# Ile-Ser

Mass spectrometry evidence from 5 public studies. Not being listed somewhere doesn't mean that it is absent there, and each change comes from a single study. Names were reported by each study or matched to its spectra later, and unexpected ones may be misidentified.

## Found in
cultured cells (Eggerthella lenta); 1 study
cultured cells (Fusobacterium nucleatum); 1 study
jejunum lumen (Homo sapiens); 1 study
intestinal lumen (Homo sapiens); 1 study
stool (Homo sapiens); 1 study
cecal contents (Mus musculus); 1 study
cecal contents (Mus musculus with Eggerthella lenta); 1 study
large intestine contents (Mus musculus); 1 study
large intestine contents (Mus musculus with Eggerthella lenta); 1 study
small intestine contents (Mus musculus); 1 study
small intestine contents (Mus musculus with Eggerthella lenta); 1 study
feces (microbial community with Homo sapiens); 1 study

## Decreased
48 h vs 6 h of growth in BHI-R medium — anaerobic liquid cultures of Eggerthella lenta (cells and medium) — 1.9-fold (n=3)
48 h vs 6 h of growth in CHG-R medium — anaerobic liquid cultures of Eggerthella lenta (cells and medium) — 2.5-fold (n=3)
48 h vs 6 h of growth in Mega-R medium — anaerobic liquid cultures of Eggerthella lenta (cells and medium) — 1.5-fold (n=3)